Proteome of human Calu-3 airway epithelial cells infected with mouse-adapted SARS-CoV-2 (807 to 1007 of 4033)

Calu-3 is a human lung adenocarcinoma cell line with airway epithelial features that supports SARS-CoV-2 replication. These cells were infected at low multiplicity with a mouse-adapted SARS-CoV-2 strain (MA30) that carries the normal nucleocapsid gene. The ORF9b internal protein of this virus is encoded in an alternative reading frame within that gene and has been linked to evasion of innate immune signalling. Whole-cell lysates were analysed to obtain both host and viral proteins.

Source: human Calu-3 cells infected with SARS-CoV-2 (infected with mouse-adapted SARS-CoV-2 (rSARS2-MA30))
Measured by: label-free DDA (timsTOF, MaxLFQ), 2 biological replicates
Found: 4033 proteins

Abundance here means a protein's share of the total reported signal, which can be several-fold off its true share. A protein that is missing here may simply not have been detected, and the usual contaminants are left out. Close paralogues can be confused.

{"Rank": 807, "Gene": "SLC1A1", "Amount (ppm)": 260, "Found in": "2/2"}
{"Rank": 808, "Gene": "HDGFL2", "Amount (ppm)": 260, "Found in": "2/2"}
{"Rank": 809, "Gene": "FUBP1", "Amount (ppm)": 260, "Found in": "2/2"}
{"Rank": 810, "Gene": "SNRPA", "Amount (ppm)": 260, "Found in": "2/2"}
{"Rank": 811, "Gene": "PLIN3", "Amount (ppm)": 260, "Found in": "2/2"}
{"Rank": 812, "Gene": "KHSRP", "Amount (ppm)": 260, "Found in": "2/2"}
{"Rank": 813, "Gene": "TARDBP", "Amount (ppm)": 260, "Found in": "2/2"}
{"Rank": 814, "Gene": "BCLAF1", "Amount (ppm)": 250, "Found in": "2/2"}
{"Rank": 815, "Gene": "GGCT", "Amount (ppm)": 250, "Found in": "2/2"}
{"Rank": 816, "Gene": "SUB1", "Amount (ppm)": 250, "Found in": "2/2"}
{"Rank": 817, "Gene": "TMOD3", "Amount (ppm)": 250, "Found in": "2/2"}
{"Rank": 818, "Gene": "SQSTM1", "Amount (ppm)": 250, "Found in": "2/2"}
{"Rank": 819, "Gene": "AP2A1", "Amount (ppm)": 250, "Found in": "2/2"}
{"Rank": 820, "Gene": "BCAT2", "Amount (ppm)": 250, "Found in": "2/2"}
{"Rank": 821, "Gene": "ABHD14B", "Amount (ppm)": 250, "Found in": "2/2"}
{"Rank": 822, "Gene": "DUT", "Amount (ppm)": 250, "Found in": "2/2"}
{"Rank": 823, "Gene": "ASPH", "Amount (ppm)": 250, "Found in": "2/2"}
{"Rank": 824, "Gene": "TST", "Amount (ppm)": 250, "Found in": "2/2"}
{"Rank": 825, "Gene": "CAT", "Amount (ppm)": 250, "Found in": "2/2"}
{"Rank": 826, "Gene": "SLC1A5", "Amount (ppm)": 250, "Found in": "2/2"}
{"Rank": 827, "Gene": "LBR", "Amount (ppm)": 250, "Found in": "2/2"}
{"Rank": 828, "Gene": "TRIM25", "Amount (ppm)": 250, "Found in": "2/2"}
{"Rank": 829, "Gene": "LRRFIP1", "Amount (ppm)": 250, "Found in": "2/2"}
{"Rank": 830, "Gene": "KDSR", "Amount (ppm)": 250, "Found in": "2/2"}
{"Rank": 831, "Gene": "LAP3", "Amount (ppm)": 250, "Found in": "2/2"}
{"Rank": 832, "Gene": "IARS2", "Amount (ppm)": 250, "Found in": "2/2"}
{"Rank": 833, "Gene": "RPRD1B", "Amount (ppm)": 250, "Found in": "2/2"}
{"Rank": 834, "Gene": "ETF1", "Amount (ppm)": 250, "Found in": "2/2"}
{"Rank": 835, "Gene": "CARHSP1", "Amount (ppm)": 250, "Found in": "2/2"}
{"Rank": 836, "Gene": "ACAD9", "Amount (ppm)": 250, "Found in": "2/2"}
{"Rank": 837, "Gene": "RALY", "Amount (ppm)": 250, "Found in": "2/2"}
{"Rank": 838, "Gene": "SELENOI", "Amount (ppm)": 250, "Found in": "2/2"}
{"Rank": 839, "Gene": "ST13", "Amount (ppm)": 250, "Found in": "2/2"}
{"Rank": 840, "Gene": "QARS1", "Amount (ppm)": 250, "Found in": "2/2"}
{"Rank": 841, "Gene": "COX6A1", "Amount (ppm)": 250, "Found in": "2/2"}
{"Rank": 842, "Gene": "RANGAP1", "Amount (ppm)": 250, "Found in": "2/2"}
{"Rank": 843, "Gene": "HSPBP1", "Amount (ppm)": 250, "Found in": "2/2"}
{"Rank": 844, "Gene": "SUMF2", "Amount (ppm)": 240, "Found in": "2/2"}
{"Rank": 845, "Gene": "PCMT1", "Amount (ppm)": 240, "Found in": "2/2"}
{"Rank": 846, "Gene": "IDH3A", "Amount (ppm)": 240, "Found in": "2/2"}
{"Rank": 847, "Gene": "TACSTD2", "Amount (ppm)": 240, "Found in": "2/2"}
{"Rank": 848, "Gene": "STAT1", "Amount (ppm)": 240, "Found in": "2/2"}
{"Rank": 849, "Gene": "KDELR3", "Amount (ppm)": 240, "Found in": "1/2"}
{"Rank": 850, "Gene": "THRAP3", "Amount (ppm)": 240, "Found in": "2/2"}
{"Rank": 851, "Gene": "SLC25A11", "Amount (ppm)": 240, "Found in": "2/2"}
{"Rank": 852, "Gene": "LRATD2", "Amount (ppm)": 240, "Found in": "2/2"}
{"Rank": 853, "Gene": "SGTA", "Amount (ppm)": 240, "Found in": "2/2"}
{"Rank": 854, "Gene": "ACTR1A", "Amount (ppm)": 240, "Found in": "2/2"}
{"Rank": 855, "Gene": "GDI1", "Amount (ppm)": 240, "Found in": "2/2"}
{"Rank": 856, "Gene": "MYO1D", "Amount (ppm)": 240, "Found in": "2/2"}
{"Rank": 857, "Gene": "DDB1", "Amount (ppm)": 240, "Found in": "2/2"}
{"Rank": 858, "Gene": "CAD", "Amount (ppm)": 240, "Found in": "2/2"}
{"Rank": 859, "Gene": "C1QBP", "Amount (ppm)": 240, "Found in": "2/2"}
{"Rank": 860, "Gene": "SH3KBP1", "Amount (ppm)": 240, "Found in": "2/2"}
{"Rank": 861, "Gene": "VAPB", "Amount (ppm)": 240, "Found in": "2/2"}
{"Rank": 862, "Gene": "HUWE1", "Amount (ppm)": 240, "Found in": "2/2"}
{"Rank": 863, "Gene": "ALDH3A2", "Amount (ppm)": 240, "Found in": "2/2"}
{"Rank": 864, "Gene": "SLC25A10", "Amount (ppm)": 240, "Found in": "2/2"}
{"Rank": 865, "Gene": "LARS1", "Amount (ppm)": 240, "Found in": "2/2"}
{"Rank": 866, "Gene": "OGDH", "Amount (ppm)": 240, "Found in": "2/2"}
{"Rank": 867, "Gene": "PCBD1", "Amount (ppm)": 240, "Found in": "2/2"}
{"Rank": 868, "Gene": "AKR7A2", "Amount (ppm)": 240, "Found in": "2/2"}
{"Rank": 869, "Gene": "UMPS", "Amount (ppm)": 240, "Found in": "2/2"}
{"Rank": 870, "Gene": "AP1G1", "Amount (ppm)": 240, "Found in": "2/2"}
{"Rank": 871, "Gene": "EIF3E", "Amount (ppm)": 240, "Found in": "2/2"}
{"Rank": 872, "Gene": "AKR1A1", "Amount (ppm)": 240, "Found in": "2/2"}
{"Rank": 873, "Gene": "ATP5F1D", "Amount (ppm)": 240, "Found in": "2/2"}
{"Rank": 874, "Gene": "EMD", "Amount (ppm)": 240, "Found in": "2/2"}
{"Rank": 875, "Gene": "IPO4", "Amount (ppm)": 240, "Found in": "2/2"}
{"Rank": 876, "Gene": "LACTB2", "Amount (ppm)": 240, "Found in": "2/2"}
{"Rank": 877, "Gene": "FARSA", "Amount (ppm)": 240, "Found in": "2/2"}
{"Rank": 878, "Gene": "MYO1E", "Amount (ppm)": 240, "Found in": "2/2"}
{"Rank": 879, "Gene": "UQCR10", "Amount (ppm)": 240, "Found in": "2/2"}
{"Rank": 880, "Gene": "DLD", "Amount (ppm)": 240, "Found in": "2/2"}
{"Rank": 881, "Gene": "NMES1", "Amount (ppm)": 240, "Found in": "2/2"}
{"Rank": 882, "Gene": "NIPSNAP2", "Amount (ppm)": 240, "Found in": "2/2"}
{"Rank": 883, "Gene": "PSMB6", "Amount (ppm)": 230, "Found in": "2/2"}
{"Rank": 884, "Gene": "USP5", "Amount (ppm)": 230, "Found in": "2/2"}
{"Rank": 885, "Gene": "DBNL", "Amount (ppm)": 230, "Found in": "2/2"}
{"Rank": 886, "Gene": "DSTN", "Amount (ppm)": 230, "Found in": "2/2"}
{"Rank": 887, "Gene": "PDCD6IP", "Amount (ppm)": 230, "Found in": "2/2"}
{"Rank": 888, "Gene": "CRKL", "Amount (ppm)": 230, "Found in": "2/2"}
{"Rank": 889, "Gene": "DDX46", "Amount (ppm)": 230, "Found in": "2/2"}
{"Rank": 890, "Gene": "PRKCSH", "Amount (ppm)": 230, "Found in": "2/2"}
{"Rank": 891, "Gene": "DPP3", "Amount (ppm)": 230, "Found in": "2/2"}
{"Rank": 892, "Gene": "MAGOHB", "Amount (ppm)": 230, "Found in": "2/2"}
{"Rank": 893, "Gene": "CNPY2", "Amount (ppm)": 230, "Found in": "2/2"}
{"Rank": 894, "Gene": "RCC2", "Amount (ppm)": 230, "Found in": "2/2"}
{"Rank": 895, "Gene": "SCRN1", "Amount (ppm)": 230, "Found in": "2/2"}
{"Rank": 896, "Gene": "YBX1", "Amount (ppm)": 230, "Found in": "2/2"}
{"Rank": 897, "Gene": "KARS1", "Amount (ppm)": 230, "Found in": "2/2"}
{"Rank": 898, "Gene": "SLIRP", "Amount (ppm)": 230, "Found in": "2/2"}
{"Rank": 899, "Gene": "TWF2", "Amount (ppm)": 230, "Found in": "2/2"}
{"Rank": 900, "Gene": "CORO1B", "Amount (ppm)": 230, "Found in": "2/2"}
{"Rank": 901, "Gene": "ITGB4", "Amount (ppm)": 230, "Found in": "2/2"}
{"Rank": 902, "Gene": "SERPINB5", "Amount (ppm)": 230, "Found in": "2/2"}
{"Rank": 903, "Gene": "MT-ND5", "Amount (ppm)": 230, "Found in": "2/2"}
{"Rank": 904, "Gene": "TBL1XR1", "Amount (ppm)": 230, "Found in": "2/2"}
{"Rank": 905, "Gene": "ARPC5", "Amount (ppm)": 230, "Found in": "2/2"}
{"Rank": 906, "Gene": "ADH5", "Amount (ppm)": 230, "Found in": "2/2"}
{"Rank": 907, "Gene": "PON2", "Amount (ppm)": 230, "Found in": "2/2"}
{"Rank": 908, "Gene": "ERGIC1", "Amount (ppm)": 230, "Found in": "2/2"}
{"Rank": 909, "Gene": "MYO6", "Amount (ppm)": 230, "Found in": "2/2"}
{"Rank": 910, "Gene": "NOP56", "Amount (ppm)": 230, "Found in": "2/2"}
{"Rank": 911, "Gene": "GYS1", "Amount (ppm)": 220, "Found in": "2/2"}
{"Rank": 912, "Gene": "DIAPH1", "Amount (ppm)": 220, "Found in": "2/2"}
{"Rank": 913, "Gene": "NANS", "Amount (ppm)": 220, "Found in": "2/2"}
{"Rank": 914, "Gene": "AP3D1", "Amount (ppm)": 220, "Found in": "2/2"}
{"Rank": 915, "Gene": "TXNDC12", "Amount (ppm)": 220, "Found in": "2/2"}
{"Rank": 916, "Gene": "GAA", "Amount (ppm)": 220, "Found in": "2/2"}
{"Rank": 917, "Gene": "OSTF1", "Amount (ppm)": 220, "Found in": "2/2"}
{"Rank": 918, "Gene": "SNRNP70", "Amount (ppm)": 220, "Found in": "2/2"}
{"Rank": 919, "Gene": "MPC2", "Amount (ppm)": 220, "Found in": "2/2"}
{"Rank": 920, "Gene": "VTA1", "Amount (ppm)": 220, "Found in": "2/2"}
{"Rank": 921, "Gene": "SRP72", "Amount (ppm)": 220, "Found in": "2/2"}
{"Rank": 922, "Gene": "EIF3F", "Amount (ppm)": 220, "Found in": "2/2"}
{"Rank": 923, "Gene": "ARF4", "Amount (ppm)": 220, "Found in": "2/2"}
{"Rank": 924, "Gene": "VKORC1L1", "Amount (ppm)": 220, "Found in": "2/2"}
{"Rank": 925, "Gene": "PCYT2", "Amount (ppm)": 220, "Found in": "2/2"}
{"Rank": 926, "Gene": "EPCAM", "Amount (ppm)": 220, "Found in": "2/2"}
{"Rank": 927, "Gene": "DDX21", "Amount (ppm)": 220, "Found in": "2/2"}
{"Rank": 928, "Gene": "MCM7", "Amount (ppm)": 220, "Found in": "2/2"}
{"Rank": 929, "Gene": "SYVN1", "Amount (ppm)": 220, "Found in": "2/2"}
{"Rank": 930, "Gene": "SNRNP200", "Amount (ppm)": 220, "Found in": "2/2"}
{"Rank": 931, "Gene": "SNRPD2", "Amount (ppm)": 220, "Found in": "2/2"}
{"Rank": 932, "Gene": "CCN1", "Amount (ppm)": 220, "Found in": "2/2"}
{"Rank": 933, "Gene": "ACOT7", "Amount (ppm)": 220, "Found in": "2/2"}
{"Rank": 934, "Gene": "EPS8L2", "Amount (ppm)": 220, "Found in": "2/2"}
{"Rank": 935, "Gene": "KPNA4", "Amount (ppm)": 220, "Found in": "2/2"}
{"Rank": 936, "Gene": "KIF13B", "Amount (ppm)": 220, "Found in": "2/2"}
{"Rank": 937, "Gene": "APEH", "Amount (ppm)": 220, "Found in": "2/2"}
{"Rank": 938, "Gene": "MVD", "Amount (ppm)": 220, "Found in": "2/2"}
{"Rank": 939, "Gene": "DDX39A", "Amount (ppm)": 220, "Found in": "2/2"}
{"Rank": 940, "Gene": "RPL35A", "Amount (ppm)": 220, "Found in": "2/2"}
{"Rank": 941, "Gene": "TMEM205", "Amount (ppm)": 220, "Found in": "2/2"}
{"Rank": 942, "Gene": "FXR1", "Amount (ppm)": 220, "Found in": "2/2"}
{"Rank": 943, "Gene": "BROX", "Amount (ppm)": 220, "Found in": "2/2"}
{"Rank": 944, "Gene": "DDX5", "Amount (ppm)": 220, "Found in": "2/2"}
{"Rank": 945, "Gene": "PSMD8", "Amount (ppm)": 220, "Found in": "2/2"}
{"Rank": 946, "Gene": "ARHGEF1", "Amount (ppm)": 220, "Found in": "2/2"}
{"Rank": 947, "Gene": "PYGL", "Amount (ppm)": 220, "Found in": "2/2"}
{"Rank": 948, "Gene": "ANP32E", "Amount (ppm)": 220, "Found in": "2/2"}
{"Rank": 949, "Gene": "PARP1", "Amount (ppm)": 220, "Found in": "2/2"}
{"Rank": 950, "Gene": "ADAR", "Amount (ppm)": 220, "Found in": "2/2"}
{"Rank": 951, "Gene": "SLC16A3", "Amount (ppm)": 220, "Found in": "2/2"}
{"Rank": 952, "Gene": "GART", "Amount (ppm)": 210, "Found in": "2/2"}
{"Rank": 953, "Gene": "STK39", "Amount (ppm)": 210, "Found in": "2/2"}
{"Rank": 954, "Gene": "MLEC", "Amount (ppm)": 210, "Found in": "2/2"}
{"Rank": 955, "Gene": "VPS4B", "Amount (ppm)": 210, "Found in": "2/2"}
{"Rank": 956, "Gene": "MPI", "Amount (ppm)": 210, "Found in": "2/2"}
{"Rank": 957, "Gene": "TMEM14C", "Amount (ppm)": 210, "Found in": "2/2"}
{"Rank": 958, "Gene": "SRSF9", "Amount (ppm)": 210, "Found in": "2/2"}
{"Rank": 959, "Gene": "PRKAR1A", "Amount (ppm)": 210, "Found in": "2/2"}
{"Rank": 960, "Gene": "TSFM", "Amount (ppm)": 210, "Found in": "2/2"}
{"Rank": 961, "Gene": "SRSF10", "Amount (ppm)": 210, "Found in": "2/2"}
{"Rank": 962, "Gene": "H3-7", "Amount (ppm)": 210, "Found in": "2/2"}
{"Rank": 963, "Gene": "SNX2", "Amount (ppm)": 210, "Found in": "2/2"}
{"Rank": 964, "Gene": "SPR", "Amount (ppm)": 210, "Found in": "2/2"}
{"Rank": 965, "Gene": "RNH1", "Amount (ppm)": 210, "Found in": "2/2"}
{"Rank": 966, "Gene": "FAF2", "Amount (ppm)": 210, "Found in": "2/2"}
{"Rank": 967, "Gene": "TSPO", "Amount (ppm)": 210, "Found in": "2/2"}
{"Rank": 968, "Gene": "PIK3C2A", "Amount (ppm)": 210, "Found in": "2/2"}
{"Rank": 969, "Gene": "DNAJB1", "Amount (ppm)": 210, "Found in": "2/2"}
{"Rank": 970, "Gene": "SRC", "Amount (ppm)": 210, "Found in": "2/2"}
{"Rank": 971, "Gene": "PSMC5", "Amount (ppm)": 210, "Found in": "2/2"}
{"Rank": 972, "Gene": "USO1", "Amount (ppm)": 210, "Found in": "2/2"}
{"Rank": 973, "Gene": "TUBB6", "Amount (ppm)": 210, "Found in": "2/2"}
{"Rank": 974, "Gene": "DDX18", "Amount (ppm)": 210, "Found in": "2/2"}
{"Rank": 975, "Gene": "RABGGTA", "Amount (ppm)": 210, "Found in": "2/2"}
{"Rank": 976, "Gene": "SF3A1", "Amount (ppm)": 210, "Found in": "2/2"}
{"Rank": 977, "Gene": "OAS3", "Amount (ppm)": 210, "Found in": "2/2"}
{"Rank": 978, "Gene": "BLMH", "Amount (ppm)": 210, "Found in": "2/2"}
{"Rank": 979, "Gene": "ASAH1", "Amount (ppm)": 210, "Found in": "2/2"}
{"Rank": 980, "Gene": "HDAC1", "Amount (ppm)": 210, "Found in": "2/2"}
{"Rank": 981, "Gene": "MAOB", "Amount (ppm)": 210, "Found in": "2/2"}
{"Rank": 982, "Gene": "DDX6", "Amount (ppm)": 210, "Found in": "2/2"}
{"Rank": 983, "Gene": "EIF5B", "Amount (ppm)": 210, "Found in": "2/2"}
{"Rank": 984, "Gene": "PRPF40A", "Amount (ppm)": 210, "Found in": "2/2"}
{"Rank": 985, "Gene": "GLOD4", "Amount (ppm)": 210, "Found in": "2/2"}
{"Rank": 986, "Gene": "EPHX1", "Amount (ppm)": 210, "Found in": "2/2"}
{"Rank": 987, "Gene": "TOMM22", "Amount (ppm)": 210, "Found in": "2/2"}
{"Rank": 988, "Gene": "COPS8", "Amount (ppm)": 210, "Found in": "2/2"}
{"Rank": 989, "Gene": "IARS1", "Amount (ppm)": 210, "Found in": "2/2"}
{"Rank": 990, "Gene": "MAPK1", "Amount (ppm)": 200, "Found in": "2/2"}
{"Rank": 991, "Gene": "CAPZB", "Amount (ppm)": 200, "Found in": "2/2"}
{"Rank": 992, "Gene": "DARS2", "Amount (ppm)": 200, "Found in": "2/2"}
{"Rank": 993, "Gene": "MMAB", "Amount (ppm)": 200, "Found in": "2/2"}
{"Rank": 994, "Gene": "ALG3", "Amount (ppm)": 200, "Found in": "2/2"}
{"Rank": 995, "Gene": "ABRACL", "Amount (ppm)": 200, "Found in": "2/2"}
{"Rank": 996, "Gene": "RAB2A", "Amount (ppm)": 200, "Found in": "2/2"}
{"Rank": 997, "Gene": "GNB2", "Amount (ppm)": 200, "Found in": "2/2"}
{"Rank": 998, "Gene": "SPATS2L", "Amount (ppm)": 200, "Found in": "2/2"}
{"Rank": 999, "Gene": "CHMP4B", "Amount (ppm)": 200, "Found in": "2/2"}
{"Rank": 1000, "Gene": "PSAT1", "Amount (ppm)": 200, "Found in": "2/2"}
{"Rank": 1001, "Gene": "EIF4G2", "Amount (ppm)": 200, "Found in": "2/2"}
{"Rank": 1002, "Gene": "CTNNB1", "Amount (ppm)": 200, "Found in": "2/2"}
{"Rank": 1003, "Gene": "PRMT5", "Amount (ppm)": 200, "Found in": "2/2"}
{"Rank": 1004, "Gene": "SERPINB6", "Amount (ppm)": 200, "Found in": "2/2"}
{"Rank": 1005, "Gene": "MCCC2", "Amount (ppm)": 200, "Found in": "2/2"}
{"Rank": 1006, "Gene": "ALDH9A1", "Amount (ppm)": 200, "Found in": "2/2"}
{"Rank": 1007, "Gene": "GOLT1B", "Amount (ppm)": 200, "Found in": "2/2"}